== SLC25A22 (Mitochondrial glutamate carrier 1) in Macaca mulatta [H9FZW0] ==

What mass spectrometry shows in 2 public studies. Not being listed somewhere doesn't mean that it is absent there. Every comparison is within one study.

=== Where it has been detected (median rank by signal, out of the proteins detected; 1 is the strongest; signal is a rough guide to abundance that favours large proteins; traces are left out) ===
- frontal pole	rank 220 of 6000 (1 study)
- hippocampus	rank 240 of 5800 (1 study)
- superior temporal gyrus	rank 260 of 6000 (1 study)
- supramarginal gyrus	rank 300 of 6200 (1 study)
- hypothalamus	rank 440 of 6100 (1 study)
- entorhinal cortex	rank 620 of 1300 (1 study)
- kidney	rank 1600 of 5900 (1 study)